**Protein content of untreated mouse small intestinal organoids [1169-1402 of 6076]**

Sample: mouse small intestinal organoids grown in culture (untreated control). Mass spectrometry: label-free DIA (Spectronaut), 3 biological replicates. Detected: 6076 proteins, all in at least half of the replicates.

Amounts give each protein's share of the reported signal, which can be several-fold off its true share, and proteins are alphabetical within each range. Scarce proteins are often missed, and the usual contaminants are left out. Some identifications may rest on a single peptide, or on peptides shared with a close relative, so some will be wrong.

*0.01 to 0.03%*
- Aars1, Alanine--tRNA ligase, cytoplasmic [Q8BGQ7]
- Abhd14b, Putative protein-lysine deacylase ABHD14B [Q8VCR7]
- Acad9, Complex I assembly factor ACAD9, mitochondrial [Q8JZN5]
- Acsf2, Medium-chain acyl-CoA ligase ACSF2, mitochondrial [Q8VCW8]
- Acsl1, Long-chain-fatty-acid--CoA ligase 1 [P41216]
- Add3, Gamma-adducin [Q9QYB5]
- Adk, Adenosine kinase [P55264]
- Aldh1l1, Cytosolic 10-formyltetrahydrofolate dehydrogenase [Q8R0Y6]
- Ang4, Angiogenin-4 [Q3TMQ6]
- Anp32e, Acidic leucine-rich nuclear phosphoprotein 32 family member E [P97822]
- Ap1b1, AP-1 complex subunit beta-1 [O35643]
- Ap1g1, AP-1 complex subunit gamma-1 [P22892]
- Ap1m2, AP-1 complex subunit mu-2 [Q9WVP1]
- Arf4, ADP-ribosylation factor 4 [P61750]
- Arl6ip5, PRA1 family protein 3 [Q8R5J9]
- Arpc5l, Actin-related protein 2/3 complex subunit 5-like protein [Q9D898]
- Atox1, Copper transport protein ATOX1 [O08997]
- Atp6v1a, V-type proton ATPase catalytic subunit A [P50516]
- Atp6v1b2, V-type proton ATPase subunit B, brain isoform [P62814]
- Atp6v1e1, V-type proton ATPase subunit E 1 [P50518]
- Bax, Apoptosis regulator BAX [Q07813]
- Bccip, BRCA2 and CDKN1A-interacting protein [Q9CWI3]
- Bclaf1, Bcl-2-associated transcription factor 1 [Q8K019]
- Blvra, Biliverdin reductase A [Q9CY64]
- Bola1, BolA-like protein 1 [Q9D8S9]
- Bphl, Serine hydrolase BPHL [Q8R164]
- Bzw1, eIF5-mimic protein 2 [Q9CQC6]
- Bzw2, eIF5-mimic protein 1 [Q91VK1]
- Carmil1, F-actin-uncapping protein LRRC16A [Q6EDY6]
- Casp1, Caspase-1 [P29452]
- Ccar1, Cell division cycle and apoptosis regulator protein 1 [Q8CH18]
- Ccar2, Cell cycle and apoptosis regulator protein 2 [Q8VDP4]
- Ccdc125, Coiled-coil domain-containing protein 125 [Q5U465]
- Cdv3, Protein CDV3 [Q4VAA2]
- Cept1, Choline/ethanolaminephosphotransferase 1 [Q8BGS7]
- Ces1d, Carboxylesterase 1D [Q8VCT4]
- Chchd2, Coiled-coil-helix-coiled-coil-helix domain-containing protein 2 [Q9D1L0]
- Chdh, Choline dehydrogenase, mitochondrial [Q8BJ64]
- Chgb, Secretogranin-1 [P16014]
- Chid1, Chitinase domain-containing protein 1 [Q922Q9]
- Chmp2a, Charged multivesicular body protein 2a [Q9DB34]
- Chmp4b, Charged multivesicular body protein 4b [Q9D8B3]
- Clca4a, Calcium-activated chloride channel regulator 4A [Q6Q473]
- Cldn3, Claudin-3 [Q9Z0G9]
- Clptm1, Putative lipid scramblase CLPTM1 [Q8VBZ3]
- Cltb, Clathrin light chain B [Q6IRU5]
- Cmas, N-acylneuraminate cytidylyltransferase [Q99KK2]
- Cnpy2, Protein canopy homolog 2 [Q9QXT0]
- Coa3, Cytochrome c oxidase assembly factor 3 homolog, mitochondrial [Q9D2R6]
- Cope, Coatomer subunit epsilon [O89079]
- Cpsf1, Cleavage and polyadenylation specificity factor subunit 1 [Q9EPU4]
- Cryl1, Lambda-crystallin homolog [Q99KP3]
- Ctbp2, C-terminal-binding protein 2 [P56546]
- Cyp4v2, Cytochrome P450 4V2 [Q9DBW0]
- Dab2ip, Disabled homolog 2-interacting protein [Q3UHC7]
- Dazap1, DAZ-associated protein 1 [Q9JII5]
- Dbnl, Drebrin-like protein [Q62418]
- Dbt, Lipoamide acyltransferase component of branched-chain alpha-keto acid dehydrogenase complex, mitochondrial [P53395]
- Dcps, m7GpppX diphosphatase [Q9DAR7]
- Ddb1, DNA damage-binding protein 1 [Q3U1J4]
- Ddx19a, ATP-dependent RNA helicase DDX19A [Q61655]
- Ddx3x, ATP-dependent RNA helicase DDX3X [Q62167]
- Dhrs7b, Dehydrogenase/reductase SDR family member 7B [Q99J47]
- Dnaja1, DnaJ homolog subfamily A member 1 [P63037]
- Dnaja2, DnaJ homolog subfamily A member 2 [Q9QYJ0]
- Dpy30, Protein dpy-30 homolog [Q99LT0]
- Drg1, Developmentally-regulated GTP-binding protein 1 [P32233]
- Dsp, Desmoplakin [E9Q557]
- Dynlrb1, Dynein light chain roadblock-type 1 [P62627]
- Eif2b1, Translation initiation factor eIF2B subunit alpha [Q99LC8]
- Eif3b, Eukaryotic translation initiation factor 3 subunit B [Q8JZQ9]
- Eif5, Eukaryotic translation initiation factor 5 [P59325]
- Ergic1, Endoplasmic reticulum-Golgi intermediate compartment protein 1 [Q9DC16]
- Erlin2, Erlin-2 [Q8BFZ9]
- Fads1, Acyl-CoA (8-3)-desaturase [Q920L1]
- Farsa, Phenylalanine--tRNA ligase alpha subunit [Q8C0C7]
- Fmo5, Flavin-containing monooxygenase 5 [P97872]
- Gcat, 2-amino-3-ketobutyrate coenzyme A ligase, mitochondrial [O88986]
- Gclc, Glutamate--cysteine ligase catalytic subunit [P97494]
- Gclm, Glutamate--cysteine ligase regulatory subunit [O09172]
- Get3, ATPase GET3 [O54984]
- Gfus, GDP-L-fucose synthase [P23591]
- Ggh, Gamma-glutamyl hydrolase [Q9Z0L8]
- Glg1, Golgi apparatus protein 1 [Q61543]
- Gnai3, Guanine nucleotide-binding protein G(i) subunit alpha-3 [Q9DC51]
- Grwd1, Glutamate-rich WD repeat-containing protein 1 [Q810D6]
- Gstm2, Glutathione S-transferase Mu 2 [P15626]
- Gstm6, Glutathione S-transferase Mu 6 [O35660]
- H2ac21, Histone H2A type 2-B [Q64522]
- Hagh, Hydroxyacylglutathione hydrolase, mitochondrial [Q99KB8]
- Hdhd3, Haloacid dehalogenase-like hydrolase domain-containing protein 3 [Q9CYW4]
- Hnf4a, Hepatocyte nuclear factor 4-alpha [P49698]
- Hsd17b4, Peroxisomal multifunctional enzyme type 2 [P51660]
- Hspa13, Heat shock 70 kDa protein 13 [Q8BM72]
- Immt, MICOS complex subunit Mic60 [Q8CAQ8]
- Ins1, Insulin-1 [P01325]
- Ipo4, Importin-4 [Q8VI75]
- Isoc1, Isochorismatase domain-containing protein 1 [Q91V64]
- Itga2, Integrin alpha-2 [Q62469]
- Itgb1, Integrin beta-1 [P09055]
- Ivd, Isovaleryl-CoA dehydrogenase, mitochondrial [Q9JHI5]
- Jpt2, Jupiter microtubule associated homolog 2 [Q6PGH2]
- Kif1c, Kinesin-like protein KIF1C [O35071]
- Kif5b, Kinesin-1 heavy chain [Q61768]
- Lamtor1, Ragulator complex protein LAMTOR1 [Q9CQ22]
- Lcp1, Plastin-2 [Q61233]
- Lsm2, U6 snRNA-associated Sm-like protein LSm2 [O35900]
- Lsm6, U6 snRNA-associated Sm-like protein LSm6 [P62313]
- Lsm8, U6 snRNA-associated Sm-like protein LSm8 [Q6ZWM4]
- Man2a1, Alpha-mannosidase 2 [P27046]
- Manf, Mesencephalic astrocyte-derived neurotrophic factor [Q9CXI5]
- Mapk13, Mitogen-activated protein kinase 13 [Q9Z1B7]
- Mccc2, Methylcrotonoyl-CoA carboxylase beta chain, mitochondrial [Q3ULD5]
- Metap2, Methionine aminopeptidase 2 [O08663]
- Mettl26, Methyltransferase-like 26 [Q9DCS2]
- Mfn2, Mitofusin-2 [Q80U63]
- Mgst3, Glutathione S-transferase 3, mitochondrial [Q9CPU4]
- Micu1, Calcium uptake protein 1, mitochondrial [Q8VCX5]
- Misp, Mitotic interactor and substrate of PLK1 [Q9D279]
- Mmut, Methylmalonyl-CoA mutase, mitochondrial [P16332]
- Mrpl12, Large ribosomal subunit protein bL12m [Q9DB15]
- Mrpl17, Large ribosomal subunit protein bL17m [Q9D8P4]
- Mrpl23, Large ribosomal subunit protein uL23m [O35972]
- Mrpl37, Large ribosomal subunit protein mL37 [Q921S7]
- Mrpl58, Large ribosomal subunit protein mL62 [Q8R035]
- Msh2, DNA mismatch repair protein Msh2 [P43247]
- Msra, Mitochondrial peptide methionine sulfoxide reductase [Q9D6Y7]
- Mt2, Metallothionein-2 [P02798]
- Mtap, S-methyl-5'-thioadenosine phosphorylase [Q9CQ65]
- Mtx1, Metaxin-1 [P47802]
- Mvk, Mevalonate kinase [Q9R008]
- Myef2, Myelin expression factor 2 [Q8C854]
- Myo7b, Unconventional myosin-VIIb [Q99MZ6]
- Ndufb3, NADH dehydrogenase [ubiquinone] 1 beta subcomplex subunit 3 [Q9CQZ6]
- Ndufb4, NADH dehydrogenase [ubiquinone] 1 beta subcomplex subunit 4 [Q9CQC7]
- Ndufb9, NADH dehydrogenase [ubiquinone] 1 beta subcomplex subunit 9 [Q9CQJ8]
- Nedd4, E3 ubiquitin-protein ligase NEDD4 [P46935]
- Nipsnap3b, Protein NipSnap homolog 3B [Q9CQE1]
- Npepps, Puromycin-sensitive aminopeptidase [Q11011]
- Npm3, Nucleoplasmin-3 [Q9CPP0]
- Nup98, Nuclear pore complex protein Nup98-Nup96 [Q6PFD9]
- Nutf2, Nuclear transport factor 2 [P61971]
- Ogt, UDP-N-acetylglucosamine--peptide N-acetylglucosaminyltransferase 110 kDa subunit [Q8CGY8]
- Osmr, Oncostatin-M-specific receptor subunit beta [O70458]
- Oxsr1, Serine/threonine-protein kinase OSR1 [Q6P9R2]
- Pacsin2, Protein kinase C and casein kinase substrate in neurons protein 2 [Q9WVE8]
- Pak2, Serine/threonine-protein kinase PAK 2 [Q8CIN4]
- Pak4, Serine/threonine-protein kinase PAK 4 [Q8BTW9]
- Papss1, Bifunctional 3'-phosphoadenosine 5'-phosphosulfate synthase 1 [Q60967]
- Pbdc1, Protein PBDC1 [Q9D0B6]
- Pcyox1, Prenylcysteine oxidase 1 [Q9CQF9]
- Pdap1, 28 kDa heat- and acid-stable phosphoprotein [Q3UHX2]
- Pdk1, [Pyruvate dehydrogenase (acetyl-transferring)] kinase isozyme 1, mitochondrial [Q8BFP9]
- Pes1, Pescadillo homolog [Q9EQ61]
- Pgap1, GPI inositol-deacylase [Q3UUQ7]
- Pgm3, Phosphoacetylglucosamine mutase [Q9CYR6]
- Pigs, GPI-anchor transamidase component PIGS [Q6PD26]
- Pmm2, Phosphomannomutase 2 [Q9Z2M7]
- Pmpca, Mitochondrial-processing peptidase subunit alpha [Q9DC61]
- Poldip2, Polymerase delta-interacting protein 2 [Q91VA6]
- Prxl2b, Prostamide/prostaglandin F synthase [Q9DB60]
- Psmd8, 26S proteasome non-ATPase regulatory subunit 8 [Q9CX56]
- Psph, Phosphoserine phosphatase [Q99LS3]
- Ptgr2, Prostaglandin reductase 2 [Q8VDQ1]
- Ptms, Parathymosin [Q9D0J8]
- Ptpa, Serine/threonine-protein phosphatase 2A activator [P58389]
- Ptrh2, Peptidyl-tRNA hydrolase 2, mitochondrial [Q8R2Y8]
- Rab11b, Ras-related protein Rab-11B [P46638]
- Rab14, Ras-related protein Rab-14 [Q91V41]
- Rab4b, Ras-related protein Rab-4B [Q91ZR1]
- Rbbp4, Histone-binding protein RBBP4 [Q60972]
- Rbm14, RNA-binding protein 14 [Q8C2Q3]
- Rdh11, Retinol dehydrogenase 11 [Q9QYF1]
- Reg1, Lithostathine-1 [P43137]
- Rida, 2-iminobutanoate/2-iminopropanoate deaminase [P52760]
- Ripk3, Receptor-interacting serine/threonine-protein kinase 3 [Q9QZL0]
- Rpa2, Replication protein A 32 kDa subunit [Q62193]
- Rpa3, Replication protein A 14 kDa subunit [Q9CQ71]
- Rrp12, RRP12-like protein [Q6P5B0]
- Rtcb, RNA-splicing ligase RtcB homolog [Q99LF4]
- Rtn4, Reticulon-4 [Q99P72]
- RTRAF, RNA transcription, translation and transport factor protein [Q9CQE8]
- Sarnp, SAP domain-containing ribonucleoprotein [Q9D1J3]
- Sec22b, Vesicle-trafficking protein SEC22b [O08547]
- Sec23ip, SEC23-interacting protein [Q6NZC7]
- Sec61b, Protein transport protein Sec61 subunit beta [Q9CQS8]
- Sephs1, Selenide, water dikinase 1 [Q8BH69]
- Sgpl1, Sphingosine-1-phosphate lyase 1 [Q8R0X7]
- Sgta, Small glutamine-rich tetratricopeptide repeat-containing protein alpha [Q8BJU0]
- Slc12a1, Solute carrier family 12 member 1 [P55014]
- Slc25a1, Tricarboxylate transport protein, mitochondrial [Q8JZU2]
- Slc25a15, Mitochondrial ornithine transporter 1 [Q9WVD5]
- Slc5a1, Sodium/glucose cotransporter 1 [Q8C3K6]
- Slirp, SRA stem-loop-interacting RNA-binding protein, mitochondrial [Q9D8T7]
- Slmap, Sarcolemmal membrane-associated protein [Q3URD3]
- Smarcc1, SWI/SNF complex subunit SMARCC1 [P97496]
- Smg1, Serine/threonine-protein kinase SMG1 [Q8BKX6]
- Snrpf, Small nuclear ribonucleoprotein F [P62307]
- Spcs2, Signal peptidase complex subunit 2 [Q9CYN2]
- Srp68, Signal recognition particle subunit SRP68 [Q8BMA6]
- Srp9, Signal recognition particle 9 kDa protein [P49962]
- Srsf5, Serine/arginine-rich splicing factor 5 [O35326]
- Ssbp1, Single-stranded DNA-binding protein, mitochondrial [Q9CYR0]
- St3gal4, CMP-N-acetylneuraminate-beta-galactosamide-alpha-2,3-sialyltransferase 4 [Q91Y74]
- Stk16, Serine/threonine-protein kinase 16 [O88697]
- Stoml2, Stomatin-like protein 2, mitochondrial [Q99JB2]
- Strap, Serine-threonine kinase receptor-associated protein [Q9Z1Z2]
- Stt3b, Dolichyl-diphosphooligosaccharide--protein glycosyltransferase subunit STT3B [Q3TDQ1]
- Sugt1, Protein SGT1 homolog [Q9CX34]
- Sumo1, Small ubiquitin-related modifier 1 [P63166]
- Supv3l1, ATP-dependent RNA helicase SUPV3L1, mitochondrial [Q80YD1]
- Sypl1, Synaptophysin-like protein 1 [O09117]
- Tbca, Tubulin-specific chaperone A [P48428]
- Tbrg4, FAST kinase domain-containing protein 4 [Q91YM4]
- Thrap3, Thyroid hormone receptor-associated protein 3 [Q569Z6]
- Timm23, Mitochondrial import inner membrane translocase subunit Tim23 [Q9WTQ8]
- Tmem97, Sigma intracellular receptor 2 [Q8VD00]
- Tmod3, Tropomodulin-3 [Q9JHJ0]
- Tmx1, Thioredoxin-related transmembrane protein 1 [Q8VBT0]
- Tmx2, Thioredoxin-related transmembrane protein 2 [Q9D710]
- Tomm34, Mitochondrial import receptor subunit TOM34 [Q9CYG7]
- Tomm6, Mitochondrial import receptor subunit TOM6 homolog [Q9CQN3]
- Txlnb, Beta-taxilin [Q8VBT1]
- Ube2i, SUMO-conjugating enzyme UBC9 [P63280]
- Uchl5, Ubiquitin carboxyl-terminal hydrolase isozyme L5 [Q9WUP7]
- Umps, Uridine 5'-monophosphate synthase [P13439]
- Unkl, Putative E3 ubiquitin-protein ligase UNKL [Q5FWH2]
- Urod, Uroporphyrinogen decarboxylase [P70697]
- Usp39, Ubiquitin carboxyl-terminal hydrolase 39 [Q3TIX9]
- Vmp1, Vacuole membrane protein 1 [Q99KU0]
- Wars1, Tryptophan--tRNA ligase, cytoplasmic [P32921]
- Wdr77, Methylosome protein WDR77 [Q99J09]
- Ybx3, Y-box-binding protein 3 [Q9JKB3]
- Yipf5, Protein YIPF5 [Q9EQQ2]